PLEKHB2, Pleckstrin homology domain-containing family B member 2, Homo sapiens

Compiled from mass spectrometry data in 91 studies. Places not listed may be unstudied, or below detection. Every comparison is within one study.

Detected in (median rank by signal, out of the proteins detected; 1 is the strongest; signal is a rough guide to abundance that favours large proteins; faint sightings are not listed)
- pheochromocytoma cells	rank 1100 of 3600 (1 study)
- iPSC-derived macrophages	rank 1900 of 9100 (1 study)
- melanoma cells	rank 1900 of 7400 (1 study)
- prostate cancer cells	rank 1100 of 2000 (1 study)
- K029A cells	rank 2300 of 6600 (1 study)
- gingival fibroblasts (Homo sapiens with Human alphaherpesvirus 1)	rank 2600 of 5200 (1 study)
- monocyte-derived macrophages	rank 2700 of 5500 (2 studies, 2400 to 3000)
- microglia	rank 3300 of 7200 (1 study)
- germinal vesicle oocytes	rank 3100 of 6000 (1 study)
- MFM223 and MDA-MB-231 cells	rank 3800 of 6900 (1 study)
- trophectoderm-like cells	rank 4400 of 8600 (1 study)
- Huh7 cells	rank 4700 of 9800 (3 studies, 2900 to 6200)
- MDA-MB-231 cells	rank 3700 of 6200 (5 studies, 1700 to 6100)
- mesenchymal stem cells	rank 3900 of 6800 (1 study)
- IMR-90 cells	rank 4200 of 7500 (1 study)
- MelJuSo cells	rank 4000 of 6700 (1 study)
- osteoblasts	rank 4200 of 7100 (1 study)
- LM2 cells	rank 4300 of 7400 (1 study)
- Ewing sarcoma cells	rank 4400 of 7300 (1 study)
- SK-MEL-28 cells	rank 5400 of 11000 (1 study)
- BT-549 cells	rank 4400 of 7000 (1 study)
- valve interstitial cells	rank 4600 of 7600 (1 study)
- 1321N1 cells	rank 5500 of 11000 (1 study)
- foreskin fibroblasts	rank 4600 of 7200 (1 study)
- MCF7 cells	rank 5000 of 8300 (2 studies, 4700 to 5300)
- iPSC-derived retinal pigment epithelium	rank 4800 of 7600 (1 study)
- retinal pigment epithelium	rank 4700 of 7100 (1 study)
- MEL202 R625G-DEG cells	rank 5500 of 7900 (1 study)
- PC-3 cells	rank 6100 of 9000 (1 study)
- kidney tubular epithelial cells	rank 6200 of 9200 (1 study)

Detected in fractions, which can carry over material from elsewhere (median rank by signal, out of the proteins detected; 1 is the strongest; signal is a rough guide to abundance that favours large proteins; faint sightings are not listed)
- ARPE-19 cells, extracellular vesicles	rank 180 of 1700 (1 study)
- OMM2.5 cells, extracellular vesicles	rank 250 of 1600 (1 study)
- MDA-MB-231 cells, extracellular vesicles	rank 300 of 1800 (1 study)
- colorectal cancer organoids, culture medium	rank 580 of 3700 (1 study)
- urine, extracellular vesicles	rank 460 of 1700 (3 studies, 390 to 630)
- HEK293T cells, lysosomes	rank 620 of 2600 (1 study)
- HEK293T cells, extracellular vesicles	rank 960 of 4200 (1 study)
- IMR-90 cells, insoluble fraction	rank 1700 of 7300 (1 study)
- SW480 cells, culture medium	rank 1500 of 5100 (1 study)
- LAPC-4 cells, extracellular vesicles	rank 1600 of 5600 (1 study)

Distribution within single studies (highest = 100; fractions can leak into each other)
- pancreas cancer cell lines 100, pleura cancer cell lines 79, autonomic ganglia cancer cell lines 73, skin cancer cell lines 69, down to thyroid cancer cells 26
- BT-549 cells 100, HCC1954 cells 62, HCC1569 cells 50, SK-BR-3 cells 49, down to HCC70 cells 33
- BT-549 cells 100, HCC1937 cells 73, MDA-MB-231 cells 58, HCC2157 cells 51, down to SUM185PE cells 46
- SK-MEL-3 cells 100, SK-MEL-1 cells 47, G-361 cells 44, SH-4 cells 33, down to A375 cells 2
- fractions of MDA-MB-231 cells: small extracellular vesicles 100, blebbisomes 41, motile vesicles 19, large extracellular vesicles 14

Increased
- extracellular vesicles isolated from human amniotic fluid | term vs second trimester gestation | 1.9x (n=6)
- primary B cells isolated from human peripheral blood and cultured | EBV infection (2 days) vs uninfected | 1.6x (n=3)
- human BT-20 breast cancer cells | CD44 siRNA knockdown vs control | 1.6x (n=3)
- human clear cell renal cell carcinoma (ccRCC) cell line cells | STBD1 siRNA knockdown vs control siRNA | 2.9x (n=3)
- primary human intrahepatic cholangiocytes grown in culture | 3 µM Compound X (18 h) vs DMSO vehicle | 1.9x (n=3)
- primary human coronary artery endothelial cells cultured for 7 days | 1% O2 vs 20% O2 for 7 days | quantified only in 1% O2 (n=5)
- cultured human cells (FamC set) | Torin plus ATR inhibitor vs Torin alone | 3.4x (n=4)
- normal human dermal fibroblasts cultured in vitro | conversion into adipocyte-like cells vs non-converted fibroblasts | 3x (n=6)
- human DLD-1 colorectal cancer cells | WEHI-092 (10 µM, 6 h) vs DMSO | 1.8x (n=5)
- human DLD-1 colorectal adenocarcinoma cells | WEHI-092 (6 h) vs DMSO | 1.8x (n=5)
- embryoid bodies differentiated from human HS980 embryonic stem cells vs human HS980 embryonic stem cells | embryoid body differentiation vs undifferentiated stem cells | 2.5x (n=3)
- human Hap1 cells | chloroquine vs untreated | 9.2x (n=2)
- human Hap1 cells | chloroquine vs untreated, both DDI2 knockout | 10x (n=2)
- human HCC827 lung adenocarcinoma cells | gefitinib-resistant HCC827/GR vs parental HCC827 | 5.3x (n=3)
- human HEK293T cells | MLN4924 (2 µM, 24 h) vs DMSO | 1.7x (n=3)
- extracellular vesicles from human HEK-293T cells | TSPAN3 overexpression vs CD63 overexpression | 1.6x (n=3)
- lysosomes purified from human HEK293T cells | LYSET knockout vs wild type | 5x (n=3)
- human HMC3 microglial cells | Torin2 (24 h) vs DMSO | 3.3x (n=3)
- human HT-1080 fibrosarcoma cells | elesclomol with CuCl2 vs vehicle (DMSO) | 4.8x (n=3)
- human HT-1080 fibrosarcoma cells | RSL3 vs vehicle (DMSO) | 1.6x (n=3)
- human Huh7 hepatoma cells | 1 mM FAC vs untreated | 1.5x (n=4)
- human Huh7 hepatoma cells | 10 mM FAC vs untreated | 2.2x (n=4)
- human Huh7 hepatoma cells | 10 mM FAC with copper vs untreated | 2.3x (n=4)
- human hiPSC-derived Ngn2-induced neurons vs human hiPSCs | Ngn2-induced neurons (18 days) vs hiPSCs | 2x (n=2)
- human KOLF2.1J iPSCs differentiated into neurons in culture | day 10 of neuronal differentiation vs undifferentiated iPSCs | 2.4x (n=5)
- human KOLF2.1J iPSCs differentiated into neurons in culture | day 14 of neuronal differentiation vs undifferentiated iPSCs | 2.4x (n=5)
- human Ff-I01 iPSCs differentiated into hepatocyte-like cells in 2D culture | day 4 of differentiation vs day 0 iPSCs | 2x (n=2)
- human Ff-I01 iPSCs differentiated into hepatocyte-like cells in 2D culture | day 7 of differentiation vs day 0 iPSCs | 3x (n=3)
- human Ff-I01 iPSCs differentiated into hepatocyte-like cells in 2D culture | day 9 of differentiation vs day 0 iPSCs | 2x (n=3)
- human Ff-I01 iPSCs differentiated into hepatocyte-like cells in 2D culture | day 11 of differentiation vs day 0 iPSCs | 1.4x (n=3); this study has 2 more such comparisons
- human K029A melanoma cells | pitavastatin (24 h) vs DMSO, in BRAF-inhibitor resistant cells | 1.4x (n=3)
- chronically BRAF-inhibitor adapted human K029A melanoma cells | pitavastatin (24 h) vs DMSO, in LacZ-expressing cells | 1.4x (n=3)
- human K562 leukemia cells | CDS2 knockout vs control sgRNA | 2.2x (n=4)
- lysosomes isolated by Lyso-IP from human K562 CRISPRi cells (total lysosomal extract) | MYLIP knockdown vs non-targeting control | 2.6x (n=3)
- lysosomes isolated by Lyso-IP from human K562 CRISPRi cells (total lysosomal extract) | ATP6V1E1 knockdown vs non-targeting control | 2.9x (n=3)
- human KM-12 colorectal cancer cells | 100 nM CG-428 (2 h) vs DMSO | 1.6x (n=3)
- human MDA-MB-231 breast cancer cells | palbociclib (7 days) vs DMSO, in serum-containing medium | 2.8x (n=2)
- human MDA-MB-231 breast cancer cells | palbociclib (7 days) vs DMSO, serum-free medium for the last 24 h | 1.9x (n=3)
- human OPM2 multiple myeloma cells | 100 nM carfilzomib (4 h) vs DMSO | 1.3x (n=3)
- human OPM2 multiple myeloma cells | 3 nM carfilzomib (16 h) vs DMSO | 3x (n=3)
- in vitro differentiated human SGBS adipocytes | 10 µM TBBPA vs DMSO (4 days) | 1.8x (n=4)
- in vitro differentiated human SGBS adipocytes | 10 µM TBBPS vs DMSO (4 days) | 1.8x (n=4)
- in vitro differentiated human SGBS adipocytes | 10 µM TCBPA vs DMSO (4 days) | 2.1x (n=4)
- in vitro differentiated human SGBS adipocytes | 10 µM TBBPA vs DMSO (8 days) | 4x (n=4); this study has 2 more such comparisons
- human SH-SY5Y neuroblastoma cells | differentiation for 10 days vs undifferentiated, wild type | 1.6x (n=3)
- human SK-MEL-2 melanoma cells | CDS2 knockout vs control sgRNA | 1.8x (n=4)
- human SU-DHL-6 diffuse large B cell lymphoma cells | EZH2 inhibitor vs DMSO | 1.8x (n=4)
- human SU-DHL-6 diffuse large B cell lymphoma cells | DOT1L inhibitor plus EZH2 inhibitor vs DMSO | 2.6x (n=4)
- human TOV-112D ovarian cancer cells treated with transfection reagent | tRNALeu(TAA) transfection vs no tRNA, both with 100 nM camptothecin | 1.8x (n=3)
- small extracellular vesicles from human triple-negative breast cancer cells | chloroquine vs untreated | 2.2x (n=3)
- small extracellular vesicles from human triple-negative breast cancer cells | chloroquine vs untreated, both in MAP1LC3B knockout | 2x (n=2)
- human VL-17A cells (HepG2 derivative overexpressing alcohol dehydrogenase and CYP2E1) | 100 mM ethanol for 48 h vs untreated | 2.8x (n=5)

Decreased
- embryoid bodies differentiated from human H9 embryonic stem cells vs human H9 embryonic stem cells | embryoid body differentiation vs undifferentiated stem cells | 1.3x (n=3)
- FACS-sorted erythroid cells from in vitro differentiation of human CD34+ hematopoietic stem and progenitor cells | polychromatophilic stage vs late basophilic stage | 1.8x (n=4)
- extracellular vesicles from human HEK-293T cells | TSPAN2 overexpression vs CD63 overexpression | 2.9x (n=3)
- proliferative early-passage human IMR90 lung fibroblasts | serum starvation (0.01% FBS, 1 day) vs complete medium | 1.8x (n=3)
- H9 human embryonic stem cells differentiating into induced neurons by NGN2 induction | day 1 vs day 0 of neuronal differentiation | 1.7x (n=2)
- H9 human embryonic stem cells differentiating into induced neurons by NGN2 induction | day 2 vs day 0 of neuronal differentiation | 1.8x (n=2)
- H9 human embryonic stem cells differentiating into induced neurons by NGN2 induction | day 4 vs day 0 of neuronal differentiation | 2.6x (n=2)
- H9 human embryonic stem cells differentiating into induced neurons by NGN2 induction | day 6 vs day 0 of neuronal differentiation | 2.6x (n=2); this study has 3 more such comparisons
- small extracellular vesicles from the supernatant of human iPSC-derived astrocytes | TNFα and IL-1β stimulation (7 days) vs unstimulated | quantified only in resting D7 (n=5)
- human iPSC-derived (KOLF2.1J) neurons differentiated for 21 days | HSV-1 (MOI 0.1, 5 days) vs mock infection | quantified only in mock 5 d (n=3)
- human K029A melanoma cells | chronic BRAF-inhibitor resistant vs parental, both DMSO-treated | 2.1x (n=3)
- human K029A melanoma cells | pitavastatin plus GGPP vs pitavastatin alone, in BRAF-inhibitor resistant cells | 1.3x (n=3)
- early-stage non-small cell lung cancer tumours | large cell neuroendocrine carcinoma vs adenocarcinoma | 1.4x (n=10)
- extracellular vesicles secreted by human MOLM-14 acute myeloid leukemia cells | 100 nM crenolanib vs DMSO control | 2x (n=3)
- extracellular vesicles secreted by human MOLM-14 acute myeloid leukemia cells | 10 nM crenolanib plus 50 nM HPI-1 vs DMSO control | 1.9x (n=3)
- in vitro polarized macrophages derived from blood monocytes of healthy donors | M1 polarization (LPS + IFN-gamma) vs M2 polarization (IL-4 + IL-13) | quantified only in M2 macrophages (n=3)
- human PaTu-8902 pancreatic cancer cells | 5 uM brequinar (7 days) vs DMSO | 1.4x (n=3)
- human induced pluripotent stem cell-derived retinal pigment epithelium monolayers | 48 h after enzymatic dissociation vs undissociated monolayer | 1.6x (n=3)

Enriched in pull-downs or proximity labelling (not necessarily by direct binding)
- anti-FLAG pull-downs from human HaCaT keratinocytes expressing FLAG-tagged dengue virus envelope protein | E273T envelope pull-down vs control pull-down | quantified only in HaCaT E273T (n=3)
- anti-galectin-9 immunoprecipitates from human monocyte-derived dendritic cells vs anti-IgG isotype control immunoprecipitates from human monocyte-derived dendritic cells | galectin-9 IP vs isotype IgG IP | quantified only in Gal9 IP (n=3)

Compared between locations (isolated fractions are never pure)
- Homo sapiens cardiac progenitor cells extracellular vesicles | P2 subpopulation vs unfractionated bulk sEVs | quantified only in P2 middle (n=4)
- small extracellular vesicles from human cardiac progenitor cell cultures, SEC-separated | P1 vs P2 subpopulation | quantified only in P2 middle (n=4)
- extracellular vesicles from conditioned medium of human Jurkat cells | 100,000 g pellet vs 10,000 g pellet | 2.8x higher (n=3)
- extracellular vesicles from human MDA-MB-231 breast cancer cells | MoVes vs small EVs | 4.9x lower (n=3)